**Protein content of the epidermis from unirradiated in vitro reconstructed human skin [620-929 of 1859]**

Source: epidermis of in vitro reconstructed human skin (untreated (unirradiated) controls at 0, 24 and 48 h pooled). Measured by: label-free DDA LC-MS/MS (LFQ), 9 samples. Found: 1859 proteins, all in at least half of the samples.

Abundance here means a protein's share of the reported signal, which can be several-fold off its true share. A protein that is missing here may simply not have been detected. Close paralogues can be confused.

gene,accession,description,amount (ppm),detected in
TGM2,P21980,Protein-glutamine gamma-glutamyltransferase 2,32,9/9
FKBP4,Q02790,Peptidyl-prolyl cis-trans isomerase FKBP4,32,9/9
COL1A1,P02452,Collagen alpha-1(I) chain,32,8/9
RPS10,P46783,Small ribosomal subunit protein eS10,32,9/9
FAM83H,Q6ZRV2,Protein FAM83H,32,9/9
CORO1B,Q9BR76,Coronin-1B,32,9/9
RDH12,Q96NR8,Retinol dehydrogenase 12,32,8/9
SRSF7,Q16629,Serine/arginine-rich splicing factor 7,32,9/9
DIAPH1,O60610,Protein diaphanous homolog 1,31,9/9
PPP1R13L,Q8WUF5,RelA-associated inhibitor,31,9/9
RTCB,Q9Y3I0,RNA-splicing ligase RtcB homolog,31,9/9
CDA,P32320,Cytidine deaminase,31,9/9
ETHE1,O95571,"Persulfide dioxygenase ETHE1, mitochondrial",31,9/9
MYH14,Q7Z406,Myosin-14,31,9/9
ANXA9,O76027,Annexin A9,30,9/9
TMEM43,Q9BTV4,Transmembrane protein 43,30,9/9
RPL9,P32969,Large ribosomal subunit protein uL6,30,9/9
HM13,Q8TCT9,Signal peptide peptidase,30,9/9
NSFL1C,Q9UNZ2,NSFL1 cofactor p47,30,9/9
MUC1,P15941,Mucin-1,30,9/9
SEPTIN9,Q9UHD8,Septin-9,30,9/9
RPL28,P46779,Large ribosomal subunit protein eL28,30,9/9
COPG1,Q9Y678,Coatomer subunit gamma-1,29,9/9
DLST,P36957,"Dihydrolipoyllysine-residue succinyltransferase component of 2-oxoglutarate dehydrogenase complex, mitochondrial",29,9/9
CSE1L,P55060,Exportin-2,29,9/9
IARS1,P41252,"Isoleucine--tRNA ligase, cytoplasmic",29,9/9
SLC27A4,Q6P1M0,Long-chain fatty acid transport protein 4,29,9/9
FARSB,Q9NSD9,Phenylalanine--tRNA ligase beta subunit,29,9/9
XRCC6,P12956,X-ray repair cross-complementing protein 6,29,9/9
ITGB4,P16144,Integrin beta-4,29,9/9
GIPC1,O14908,PDZ domain-containing protein GIPC1,29,9/9
G3BP1,Q13283,Ras GTPase-activating protein-binding protein 1,29,9/9
EHD4,Q9H223,EH domain-containing protein 4,29,9/9
USO1,O60763,General vesicular transport factor p115,29,9/9
SRSF3,P84103,Serine/arginine-rich splicing factor 3,28,9/9
HSPA4L,O95757,Heat shock 70 kDa protein 4L,28,9/9
TECR,Q9NZ01,Very-long-chain enoyl-CoA reductase,28,9/9
HYOU1,Q9Y4L1,Hypoxia up-regulated protein 1,28,9/9
PPP2R2A,P63151,Serine/threonine-protein phosphatase 2A 55 kDa regulatory subunit B alpha isoform,28,9/9
PRXL2A,Q9BRX8,Peroxiredoxin-like 2A,28,9/9
DCTN1,Q14203,Dynactin subunit 1,28,9/9
LMAN1,P49257,Protein ERGIC-53,27,9/9
PSMD8,P48556,26S proteasome non-ATPase regulatory subunit 8,27,9/9
TNPO1,Q92973,Transportin-1,27,9/9
DYNC1I2,Q13409,Cytoplasmic dynein 1 intermediate chain 2,27,9/9
HMOX2,P30519,Heme oxygenase 2,27,9/9
TOLLIP,Q9H0E2,Toll-interacting protein,27,9/9
HAL,P42357,Histidine ammonia-lyase,27,7/9
RNASE7,Q9H1E1,Ribonuclease 7,27,9/9
CBR1,P16152,Carbonyl reductase [NADPH] 1,27,9/9
KARS1,Q15046,Lysine--tRNA ligase,27,9/9
PAFAH1B1,P43034,Platelet-activating factor acetylhydrolase IB subunit beta,27,9/9
SLC25A13,Q9UJS0,"Electrogenic aspartate/glutamate antiporter SLC25A13, mitochondrial",27,9/9
RAB14,P61106,Ras-related protein Rab-14,27,9/9
SDC1,P18827,Syndecan-1,26,9/9
DDOST,P39656,Dolichyl-diphosphooligosaccharide--protein glycosyltransferase 48 kDa subunit,26,9/9
TMED9,Q9BVK6,Transmembrane emp24 domain-containing protein 9,26,9/9
ELMOD2,Q8IZ81,ELMO domain-containing protein 2,26,7/9
ETF1,P62495,Eukaryotic peptide chain release factor subunit 1,26,9/9
KPNA6/KPNA5,O60684,Importin subunit alpha-7,26,9/9
BAG3,O95817,BAG family molecular chaperone regulator 3,26,9/9
MAB21L4,Q08AI8,Protein mab-21-like 4,26,9/9
ALDH9A1,P49189,4-trimethylaminobutyraldehyde dehydrogenase,25,9/9
COX4I1,P13073,"Cytochrome c oxidase subunit 4 isoform 1, mitochondrial",25,9/9
SPINT1,O43278,Kunitz-type protease inhibitor 1,25,9/9
ESYT2,A0FGR8,Extended synaptotagmin-2,25,8/9
GCN1,Q92616,Stalled ribosome sensor GCN1,25,9/9
SUCLA2,Q9P2R7,"Succinate--CoA ligase [ADP-forming] subunit beta, mitochondrial",25,9/9
PDCD6,O75340,Programmed cell death protein 6,25,9/9
GPD2,P43304,"Glycerol-3-phosphate dehydrogenase, mitochondrial",25,9/9
CNN2,Q99439,Calponin-2,25,9/9
TPM1,P09493,Tropomyosin alpha-1 chain,25,9/9
CAV1,Q03135,Caveolin-1,25,9/9
MYH10,P35580,Myosin-10,25,9/9
HNRNPUL2,Q1KMD3,Heterogeneous nuclear ribonucleoprotein U-like protein 2,25,9/9
PSMA7/PSMA8,O14818,Proteasome subunit alpha type-7,25,9/9
NLRP10,Q86W26,"NACHT, LRR and PYD domains-containing protein 10",25,9/9
GNAI3,P08754,Guanine nucleotide-binding protein G(i) subunit alpha-3,25,8/9
PSME1,Q06323,Proteasome activator complex subunit 1,24,9/9
NOP56,O00567,Nucleolar protein 56,24,9/9
CSTA,P01040,Cystatin-A,24,9/9
PTMA,P06454,Prothymosin alpha,24,5/9
RANBP1,P43487,Ran-specific GTPase-activating protein,24,9/9
GLO1,Q04760,Lactoylglutathione lyase,24,9/9
PLCD1,P51178,"1-phosphatidylinositol 4,5-bisphosphate phosphodiesterase delta-1",24,9/9
YARS1,P54577,"Tyrosine--tRNA ligase, cytoplasmic",24,9/9
IDE,P14735,Insulin-degrading enzyme,24,9/9
COMT,P21964,Catechol O-methyltransferase,24,9/9
CDH1,P12830,Cadherin-1,24,9/9
MATR3,P43243,Matrin-3,24,9/9
PEA15,Q15121,Astrocytic phosphoprotein PEA-15,24,9/9
DDX39B,Q13838,Spliceosome RNA helicase DDX39B,24,9/9
CAPRIN1,Q14444,Caprin-1,24,9/9
SVIL,O95425,Supervillin,24,9/9
UBR4,Q5T4S7,E3 ubiquitin-protein ligase UBR4,23,9/9
LSS,P48449,Lanosterol synthase,23,9/9
EIF3J,O75822,Eukaryotic translation initiation factor 3 subunit J,23,9/9
S100A7A,Q86SG5,Protein S100-A7A,23,9/9
ARHGAP1,Q07960,Rho GTPase-activating protein 1,23,9/9
KLK7,P49862,Kallikrein-7,23,9/9
ARHGDIA,P52565,Rho GDP-dissociation inhibitor 1,23,9/9
RAB18,Q9NP72,Ras-related protein Rab-18,23,9/9
RBMX/RBMXL1,P38159,"RNA-binding motif protein, X chromosome",23,9/9
STAT1,P42224,Signal transducer and activator of transcription 1-alpha/beta,23,9/9
SLK,Q9H2G2,STE20-like serine/threonine-protein kinase,23,9/9
ATP6V0D1,P61421,V-type proton ATPase subunit d 1,23,9/9
MTPN,P58546,Myotrophin,23,9/9
ETFB,P38117,Electron transfer flavoprotein subunit beta,23,9/9
RPS23,P62266,Small ribosomal subunit protein uS12,23,9/9
DNAJA2,O60884,DnaJ homolog subfamily A member 2,22,9/9
HSD17B12,Q53GQ0,Very-long-chain 3-oxoacyl-CoA reductase,22,9/9
TAF15,Q92804,TATA-binding protein-associated factor 2N,22,9/9
COX5A,P20674,"Cytochrome c oxidase subunit 5A, mitochondrial",22,8/9
ABI3BP,Q7Z7G0,Target of Nesh-SH3,22,9/9
EIF4G2,P78344,Eukaryotic translation initiation factor 4 gamma 2,22,9/9
TRIM28,Q13263,Transcription intermediary factor 1-beta,22,9/9
SAR1A,Q9NR31,Small COPII coat GTPase SAR1A,22,9/9
ACOT7,O00154,Cytosolic acyl coenzyme A thioester hydrolase,22,9/9
EMD,P50402,Emerin,22,9/9
PRDX3,P30048,"Thioredoxin-dependent peroxide reductase, mitochondrial",22,9/9
HNRNPAB,Q99729,Heterogeneous nuclear ribonucleoprotein A/B,22,9/9
ABCD3,P28288,ATP-binding cassette sub-family D member 3,22,9/9
MTHFD1,P11586,"C-1-tetrahydrofolate synthase, cytoplasmic",21,9/9
NUTF2,P61970,Nuclear transport factor 2,21,9/9
APRT,P07741,Adenine phosphoribosyltransferase,21,9/9
SLC3A2,P08195,Amino acid transporter heavy chain SLC3A2,21,9/9
EHD1,Q9H4M9,EH domain-containing protein 1,21,9/9
VPS26A,O75436,Vacuolar protein sorting-associated protein 26A,21,9/9
ADAR,P55265,Double-stranded RNA-specific adenosine deaminase,21,9/9
FIS1,Q9Y3D6,Mitochondrial fission 1 protein,21,9/9
ENDOD1,O94919,Endonuclease domain-containing 1 protein,21,9/9
USP5,P45974,Ubiquitin carboxyl-terminal hydrolase 5,21,9/9
FBXO2,Q9UK22,F-box only protein 2,21,9/9
ATP12A,P54707,Potassium-transporting ATPase alpha chain 2,21,6/9
CHMP4B,Q9H444,Charged multivesicular body protein 4b,21,9/9
COL6A3,P12111,Collagen alpha-3(VI) chain,21,9/9
GSTK1,Q9Y2Q3,Glutathione S-transferase kappa 1,21,9/9
CALU,O43852,Calumenin,21,8/9
PSMB5,P28074,Proteasome subunit beta type-5,21,9/9
SEPTIN2,Q15019,Septin-2,20,9/9
SEC24C,P53992,Protein transport protein Sec24C,20,9/9
OLA1,Q9NTK5,Obg-like ATPase 1,20,9/9
TRIM25,Q14258,E3 ubiquitin/ISG15 ligase TRIM25,20,9/9
ITPR3,Q14573,"Inositol 1,4,5-trisphosphate-gated calcium channel ITPR3",20,9/9
CRYBG1,Q9Y4K1,Beta/gamma crystallin domain-containing protein 1,20,9/9
RAB1B,Q9H0U4,Ras-related protein Rab-1B,20,9/9
SCARB2,Q14108,Lysosome membrane protein 2,20,9/9
CA2,P00918,Carbonic anhydrase 2,20,9/9
TMBIM1,Q969X1,Protein lifeguard 3,20,9/9
LRPPRC,A0A804HJZ1,"Leucine-rich PPR motif-containing protein, mitochondrial",20,9/9
ACOX1,Q15067,Peroxisomal acyl-coenzyme A oxidase 1,20,9/9
G6PD,P11413,Glucose-6-phosphate 1-dehydrogenase,20,9/9
RPS17,P08708,Small ribosomal subunit protein eS17,20,9/9
RAB5A,P20339,Ras-related protein Rab-5A,19,9/9
GSPT1/GSPT2,P15170,Eukaryotic peptide chain release factor GTP-binding subunit ERF3A,19,9/9
TPM2,P07951,Tropomyosin beta chain,19,7/9
KLK13,Q9UKR3,Kallikrein-13,19,9/9
CDK5,Q00535,Cyclin-dependent kinase 5,19,9/9
CAVIN1,Q6NZI2,Caveolae-associated protein 1,19,9/9
IMPDH2,P12268,Inosine-5'-monophosphate dehydrogenase 2,19,9/9
ETFA,P13804,"Electron transfer flavoprotein subunit alpha, mitochondrial",19,9/9
ATIC,P31939,Bifunctional purine biosynthesis protein ATIC,19,9/9
EFHD2,Q96C19,EF-hand domain-containing protein D2,19,9/9
STK24,Q9Y6E0,Serine/threonine-protein kinase 24,19,9/9
SEC31A,O94979,Protein transport protein Sec31A,19,9/9
IMMT,Q16891,MICOS complex subunit MIC60,19,9/9
PSMA2,P25787,Proteasome subunit alpha type-2,19,9/9
FKBP3,Q00688,Peptidyl-prolyl cis-trans isomerase FKBP3,19,9/9
TLN1,Q9Y490,Talin-1,19,9/9
RAB21,Q9UL25,Ras-related protein Rab-21,19,9/9
RAC2,P15153,Ras-related C3 botulinum toxin substrate 2,19,9/9
ELOC,Q15369,Elongin-C,18,9/9
C6orf132,Q5T0Z8,Uncharacterized protein C6orf132,18,8/9
TUBB3,Q13509,Tubulin beta-3 chain,18,9/9
MUC16,Q8WXI7,Mucin-16,18,9/9
GFPT1,Q06210,Glutamine--fructose-6-phosphate aminotransferase [isomerizing] 1,18,9/9
SRI,P30626,Sorcin,18,9/9
NONO,Q15233,Non-POU domain-containing octamer-binding protein,18,9/9
COPB1,P53618,Coatomer subunit beta,18,9/9
CHCHD3,Q9NX63,MICOS complex subunit MIC19,18,9/9
BICD2,Q8TD16,Protein bicaudal D homolog 2,18,9/9
TMED2,Q15363,Transmembrane emp24 domain-containing protein 2,18,9/9
BCL2L13,Q9BXK5,Bcl-2-like protein 13,18,8/9
IL18,Q14116,Interleukin-18,18,9/9
UCHL3,P15374,Ubiquitin carboxyl-terminal hydrolase isozyme L3,18,9/9
XRCC5,P13010,X-ray repair cross-complementing protein 5,18,9/9
PARK7,Q99497,Parkinson disease protein 7,18,9/9
EMC2,Q15006,ER membrane protein complex subunit 2,18,9/9
PSMC1,P62191,26S proteasome regulatory subunit 4,18,9/9
RUVBL1,Q9Y265,RuvB-like 1,18,9/9
EIF3K,Q9UBQ5,Eukaryotic translation initiation factor 3 subunit K,18,9/9
CRYAB,P02511,Alpha-crystallin B chain,18,9/9
EIF3M,Q7L2H7,Eukaryotic translation initiation factor 3 subunit M,18,9/9
SRRM2,Q9UQ35,Serine/arginine repetitive matrix protein 2,18,8/9
ANKRD22,Q5VYY1,Ankyrin repeat domain-containing protein 22,18,9/9
HDGF,P51858,Hepatoma-derived growth factor,18,9/9
PLA2G4E,Q3MJ16,Cytosolic phospholipase A2 epsilon,17,9/9
PGRMC1,O00264,Membrane-associated progesterone receptor component 1,17,9/9
IPO7,O95373,Importin-7,17,9/9
TP53I3,Q53FA7,Quinone oxidoreductase PIG3,17,9/9
PPP3CA,Q08209,Protein phosphatase 3 catalytic subunit alpha,17,9/9
AP2A1,O95782,AP-2 complex subunit alpha-1,17,9/9
STIM1,Q13586,Stromal interaction molecule 1,17,9/9
KRT75,O95678,"Keratin, type II cytoskeletal 75",17,9/9
EIF6,P56537,Eukaryotic translation initiation factor 6,17,9/9
PPP1CB,P62140,Serine/threonine-protein phosphatase PP1-beta catalytic subunit,17,9/9
RAB25,P57735,Ras-related protein Rab-25,17,9/9
PML,P29590,Protein PML,17,9/9
KRT3,P12035,"Keratin, type II cytoskeletal 3",17,9/9
PSAP,P07602,Prosaposin,17,9/9
DNM1L,O00429,Dynamin-1-like protein,17,9/9
PAICS,P22234,Bifunctional phosphoribosylaminoimidazole carboxylase/phosphoribosylaminoimidazole succinocarboxamide synthetase,17,9/9
HNRNPH3,P31942,Heterogeneous nuclear ribonucleoprotein H3,17,9/9
TOMM22,Q9NS69,Mitochondrial import receptor subunit TOM22 homolog,17,9/9
PC,P11498,"Pyruvate carboxylase, mitochondrial",17,9/9
UBA6,A0AVT1,Ubiquitin-like modifier-activating enzyme 6,17,9/9
PYCARD,Q9ULZ3,Apoptosis-associated speck-like protein containing a CARD,16,9/9
ERLIN2,O94905,Erlin-2,16,9/9
EIF3D,O15371,Eukaryotic translation initiation factor 3 subunit D,16,9/9
ABCF1,Q8NE71,ATP-binding cassette sub-family F member 1,16,9/9
PCYOX1,Q9UHG3,Prenylcysteine oxidase 1,16,9/9
SRP68,Q9UHB9,Signal recognition particle subunit SRP68,16,9/9
ATP6V0A1,Q93050,V-type proton ATPase 116 kDa subunit a 1,16,9/9
PSMD4,P55036,26S proteasome non-ATPase regulatory subunit 4,16,9/9
PRKAR2A,P13861,cAMP-dependent protein kinase type II-alpha regulatory subunit,16,9/9
RALA,P11233,Ras-related protein Ral-A,16,9/9
SLC2A1,P11166,"Solute carrier family 2, facilitated glucose transporter member 1",16,9/9
PCK2,Q16822,"Phosphoenolpyruvate carboxykinase [GTP], mitochondrial",16,9/9
CES2,O00748,Cocaine esterase,16,9/9
ARPC5,O15511,Actin-related protein 2/3 complex subunit 5,16,9/9
PDLIM1,O00151,PDZ and LIM domain protein 1,16,9/9
UPF1,Q92900,Regulator of nonsense transcripts 1,16,9/9
DDX1,Q92499,ATP-dependent RNA helicase DDX1,16,9/9
SURF4,O15260,Surfeit locus protein 4,16,9/9
SSR1,P43307,Translocon-associated protein subunit alpha,16,9/9
NHERF1,O14745,Na(+)/H(+) exchange regulatory cofactor NHE-RF1,16,9/9
ERH,P84090,Enhancer of rudimentary homolog,16,9/9
RAD23B,P54727,UV excision repair protein RAD23 homolog B,16,9/9
SEC13,P55735,Protein SEC13 homolog,16,9/9
SFXN1,Q9H9B4,Sideroflexin-1,16,9/9
TXNDC5,Q8NBS9,Thioredoxin domain-containing protein 5,15,9/9
FAM3C,Q92520,Protein FAM3C,15,9/9
RUVBL2,Q9Y230,RuvB-like 2,15,9/9
CEACAM5,P06731,Cell adhesion molecule CEACAM5,15,8/9
SSR4,P51571,Translocon-associated protein subunit delta,15,9/9
DCTN2,Q13561,Dynactin subunit 2,15,9/9
HNRNPH2,P55795,Heterogeneous nuclear ribonucleoprotein H2,15,9/9
SDR16C5,Q8N3Y7,Epidermal retinol dehydrogenase 2,15,9/9
PGLS,O95336,6-phosphogluconolactonase,15,9/9
DUOX1,Q9NRD9,Dual oxidase 1,15,9/9
SYNE2,Q8WXH0,Nesprin-2,15,8/9
ALDH7A1,P49419,Alpha-aminoadipic semialdehyde dehydrogenase,15,9/9
RBM3,P98179,RNA-binding protein 3,15,8/9
NPC1,O15118,NPC intracellular cholesterol transporter 1,15,9/9
ACAT1,P24752,"Acetyl-CoA acetyltransferase, mitochondrial",15,9/9
IRF6,O14896,Interferon regulatory factor 6,15,9/9
SNRPD3,P62318,Small nuclear ribonucleoprotein Sm D3,15,9/9
GNB1,P62873,Guanine nucleotide-binding protein G(I)/G(S)/G(T) subunit beta-1,15,9/9
SNRPD2,P62316,Small nuclear ribonucleoprotein Sm D2,15,9/9
LAP3,P28838,Cytosol aminopeptidase,15,9/9
FAM162A,Q96A26,Protein FAM162A,15,9/9
HSPH1,Q92598,Heat shock protein 105 kDa,15,9/9
ARF6,P62330,ADP-ribosylation factor 6,15,9/9
NT5C2,P49902,Cytosolic purine 5'-nucleotidase,15,9/9
YBX3,P16989,Y-box-binding protein 3,15,9/9
SOD1,P00441,Superoxide dismutase [Cu-Zn],15,9/9
TOM1,O60784,Target of Myb1 membrane trafficking protein,15,9/9
SKIC2,Q15477,Superkiller complex protein 2,15,8/9
NCKAP1,Q9Y2A7,Nck-associated protein 1,15,9/9
IGF2BP3,O00425,Insulin-like growth factor 2 mRNA-binding protein 3,15,9/9
RPL38,P63173,Large ribosomal subunit protein eL38,15,9/9
DECR1,Q16698,"2,4-dienoyl-CoA reductase [(3E)-enoyl-CoA-producing], mitochondrial",14,9/9
DHCR24,Q15392,Delta(24)-sterol reductase,14,9/9
SHMT2,P34897,"Serine hydroxymethyltransferase, mitochondrial",14,9/9
MARS1,P56192,"Methionine--tRNA ligase, cytoplasmic",14,9/9
SPRR2G,Q9BYE4,Small proline-rich protein 2G,14,7/9
EIF3G,O75821,Eukaryotic translation initiation factor 3 subunit G,14,9/9
RAB3D,O95716,Ras-related protein Rab-3D,14,9/9
ILF2,Q12905,Interleukin enhancer-binding factor 2,14,9/9
RHOG,P84095,Rho-related GTP-binding protein RhoG,14,9/9
EFL1,Q7Z2Z2,Elongation factor-like GTPase 1,14,8/9
PSMC4,P43686,26S proteasome regulatory subunit 6B,14,9/9
SYPL1,Q16563,Synaptophysin-like protein 1,14,8/9
PPP4R1,Q8TF05,Serine/threonine-protein phosphatase 4 regulatory subunit 1,14,9/9
STING1,Q86WV6,Stimulator of interferon genes protein,14,9/9
ATP6V1H,Q9UI12,V-type proton ATPase subunit H,14,9/9
SNRPD1,P62314,Small nuclear ribonucleoprotein Sm D1,13,8/9
RNPEP,Q9H4A4,Aminopeptidase B,13,9/9
ATL3,Q6DD88,Atlastin-3,13,9/9
PDHB,P11177,"Pyruvate dehydrogenase E1 component subunit beta, mitochondrial",13,9/9
CARS1,P49589,"Cysteine--tRNA ligase, cytoplasmic",13,9/9
GFUS,Q13630,GDP-L-fucose synthase,13,9/9
CD9,P21926,CD9 antigen,13,8/9
UPK3BL2/UPK3BL1,E5RIL1,Uroplakin-3b-like protein 2,13,6/9
HSPB8,Q9UJY1,Heat shock protein beta-8,13,9/9
TMCO1,Q9UM00,Calcium load-activated calcium channel,13,9/9
GDPD3,Q7L5L3,Lysophospholipase D GDPD3,13,9/9
COPZ1,P61923,Coatomer subunit zeta-1,13,9/9
SACM1L,Q9NTJ5,Phosphatidylinositol-3-phosphatase SAC1,13,9/9
F11R,Q9Y624,Junctional adhesion molecule A,13,9/9
DBI,P07108,Acyl-CoA-binding protein,13,9/9
MYO1E,Q12965,Unconventional myosin-Ie,13,9/9
SEC23A,Q15436,Protein transport protein Sec23A,13,9/9
AFDN,P55196,Afadin,13,9/9
HUWE1,Q7Z6Z7,E3 ubiquitin-protein ligase HUWE1,13,9/9
QPRT,Q15274,Nicotinate-nucleotide pyrophosphorylase [carboxylating],13,9/9
WARS1,P23381,"Tryptophan--tRNA ligase, cytoplasmic",13,9/9
SNX3,O60493,Sorting nexin-3,13,9/9
SLC25A1,P53007,"Tricarboxylate transport protein, mitochondrial",13,9/9
SARS1,P49591,"Serine--tRNA ligase, cytoplasmic",13,9/9